## Oryza sativa Os10g0462900 – 60 kDa chaperonin

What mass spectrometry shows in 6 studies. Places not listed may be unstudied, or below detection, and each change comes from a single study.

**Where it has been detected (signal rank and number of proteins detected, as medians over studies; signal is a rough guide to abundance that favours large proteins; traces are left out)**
• seedling | rank 88 of 4200 (1 study)
• leaf | rank 120 of 6800 (4 studies, 99 to 300)
• shoot | rank 120 of 4300 (1 study)
• shoot (Oryza sativa with Rhizoctonia solani) | rank 120 of 4300 (1 study)
• seed | rank 200 of 6000 (1 study)

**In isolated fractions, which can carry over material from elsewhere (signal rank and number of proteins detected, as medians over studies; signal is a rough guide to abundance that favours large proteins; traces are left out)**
• shoot, extracellular vesicles (Oryza sativa with Rhizoctonia solani) | rank 470 of 3300 (1 study)
• shoot, extracellular vesicles | rank 540 of 3900 (1 study)